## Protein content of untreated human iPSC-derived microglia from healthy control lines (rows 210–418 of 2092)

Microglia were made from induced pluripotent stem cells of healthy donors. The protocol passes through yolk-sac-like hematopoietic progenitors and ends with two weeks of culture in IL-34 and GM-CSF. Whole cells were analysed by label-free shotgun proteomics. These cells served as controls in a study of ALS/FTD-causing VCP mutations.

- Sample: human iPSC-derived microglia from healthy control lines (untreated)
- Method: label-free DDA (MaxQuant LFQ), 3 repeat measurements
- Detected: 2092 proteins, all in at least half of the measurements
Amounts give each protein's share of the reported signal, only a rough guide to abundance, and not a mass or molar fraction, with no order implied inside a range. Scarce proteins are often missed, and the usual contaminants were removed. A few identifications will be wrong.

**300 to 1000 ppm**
- ABRACL [Q9P1F3]
- ACACA [Q13085]
- ACADVL [P49748]
- ACO2 [Q99798]
- ACP2 [P11117]
- ACSL1 [P33121]
- ACTN1 [P12814]
- ACTN4 [O43707]
- AHCY [P23526]
- AHNAK [Q09666]
- ANP32A [P39687]
- ANXA11 [P50995]
- ANXA4 [P09525]
- ANXA6 [P08133]
- AP2M1 [Q96CW1]
- APMAP [Q9HDC9]
- ARCN1 [P48444]
- ARF1/ARF3 [P84077]
- ARL6IP5 [O75915]
- ARSB [P15848]
- ATP5F1C [P36542]
- ATP5F1D [P30049]
- ATP5MG [O75964]
- ATP5PB [P24539]
- ATP5PO [P48047]
- ATP6V0D1 [P61421]
- ATP6V1F [Q16864]
- ATP6V1G1 [O75348]
- ATP6V1H [Q9UI12]
- BANF1 [O75531]
- BCAP31 [P51572]
- C1QBP [Q07021]
- CALU [O43852]
- CBR1 [P16152]
- CD14 [P08571]
- CD74 [P04233]
- CDC37 [Q16543]
- CDV3 [Q9UKY7]
- CHIT1 [Q13231]
- CLC [Q05315]
- COMT [P21964]
- CORO1A [P31146]
- CORO1B [Q9BR76]
- CORO1C [Q9ULV4]
- COX4I1 [P13073]
- COX5B [P10606]
- COX6A1 [P12074]
- CREG1 [O75629]
- CTBS [Q01459]
- CYB5R1 [Q9UHQ9]
- CYBA [P13498]
- CYCS [P99999]
- CYRIB [Q9NUQ9]
- DECR1 [Q16698]
- DHRS9 [Q9BPW9]
- DIAPH2 [O60879]
- DLD [P09622]
- DPP4 [P27487]
- DPP7 [Q9UHL4]
- DPYSL2 [Q16555]
- ECHS1 [P30084]
- EFHD2 [Q96C19]
- EIF4H [Q15056]
- ELOB [Q15370]
- ERP29 [P30040]
- ETFA [P13804]
- FABP3 [P05413]
- FBP2 [O00757]
- FERMT3 [Q86UX7]
- FH [P07954]
- FIS1 [Q9Y3D6]
- FLNA [P21333]
- FSCN1 [Q16658]
- FTH1 [P02794]
- GALM [Q96C23]
- GANAB [Q14697]
- GATD3 [P0DPI2]
- GCHFR [P30047]
- GLRX [P35754]
- GNB2 [P62879]
- GNPDA1 [P46926]
- GOT2 [P00505]
- GPD1 [P21695]
- GSTK1 [Q9Y2Q3]
- H1-5 [P16401]
- H2AZ2/H2AZ1 [Q71UI9]
- HCLS1 [P14317]
- HIBADH [P31937]
- HLA-DPA1 [P20036]
- HLA-DPB1 [P04440]
- HMGB1/HMGB1P1 [P09429]
- HNMT [P50135]
- HNRNPA3 [P51991]
- HNRNPC [P07910]
- HNRNPD [Q14103]
- HNRNPF [P52597]
- HNRNPL [P14866]
- HNRNPM [P52272]
- HPGDS [O60760]
- ICAM1 [P05362]
- IFIT2 [P09913]
- IL4I1 [Q96RQ9]
- IMMT [Q16891]
- IQGAP2 [Q13576]
- ITGB5 [P18084]
- KCTD12 [Q96CX2]
- LACTB [P83111]
- LAMTOR1 [Q6IAA8]
- LAMTOR3 [Q9UHA4]
- LAMTOR5 [O43504]
- LGMN [Q99538]
- LIMA1 [Q9UHB6]
- LSP1 [P33241]
- MRC1 [P22897]
- MT-CO2 [P00403]
- MTCH2 [Q9Y6C9]
- MTPN [P58546]
- MYL12B/MYL12A/MYL9 [O14950]
- NAP1L1 [P55209]
- NCEH1 [Q6PIU2]
- NIPSNAP2 [O75323]
- NMES1 [Q9C002]
- NPL [Q9BXD5]
- NPM1 [P06748]
- OSTF1 [Q92882]
- P2RX4 [Q99571]
- PARK7 [Q99497]
- PGLS [O95336]
- PHB1 [P35232]
- PLBD2 [Q8NHP8]
- PLEK [P08567]
- PLIN3 [O60664]
- PPP2R1A [P30153]
- PRDX5 [P30044]
- PRKCSH [P14314]
- PSMA5 [P28066]
- PTGES3 [Q15185]
- PTPN2 [P17706]
- PTTG1IP [P53801]
- RAB10 [P61026]
- RAB11B/RAB11A [Q15907]
- RAB6B [Q9NRW1]
- RABGGTA [Q92696]
- RAC1/RAC3 [P63000]
- RAN [P62826]
- RAP1A [P62834]
- RAP1B/RAP1BL [P61224]
- RNH1 [P13489]
- RPL10/RPL10L [P27635]
- RPL11 [P62913]
- RPL13 [P26373]
- RPL14 [P50914]
- RPL17 [P18621]
- RPL18 [Q07020]
- RPL22 [P35268]
- RPL23A [P62750]
- RPL3 [P39023]
- RPL31 [P62899]
- RPL4 [P36578]
- RPL6 [Q02878]
- RPL7 [P18124]
- RPS10 [P46783]
- RPS12 [P25398]
- RPS13 [P62277]
- RPS15A [P62244]
- RPS18 [P62269]
- RPS19 [P39019]
- RPS2 [P15880]
- RPS24 [P62847]
- RPS3 [P23396]
- RPS3A [P61247]
- RPS5 [P46782]
- RPS7 [P62081]
- RPS8 [P62241]
- RPSA [P08865]
- RTN1 [Q16799]
- S100A4 [P26447]
- SCCPDH [Q8NBX0]
- SDCBP [O00560]
- SEC22B [O75396]
- SET/SETSIP [Q01105]
- SH3BGRL [O75368]
- SLC25A24 [Q6NUK1]
- SMS [P52788]
- SNX2 [O60749]
- SSBP1 [Q04837]
- ST13/ST13P4 [P50502]
- STIP1 [P31948]
- STMN1 [P16949]
- STOM [P27105]
- STX7 [O15400]
- TAGLN2 [P37802]
- TALDO1 [P37837]
- TGM2 [P21980]
- TMEM256 [Q8N2U0]
- TP53I3 [Q53FA7]
- TPT1 [P13693]
- TUBB6 [Q9BUF5]
- TWF2 [Q6IBS0]
- TYMP [P19971]
- UBE2L3/UBE2L5 [P68036]
- UGP2 [Q16851]
- UQCRC1 [P31930]
- UQCRC2 [P22695]
- USO1 [O60763]
- VCPIP1 [Q96JH7]
- VPS35 [Q96QK1]
- WARS1 [P23381]
- ZYX [Q15942]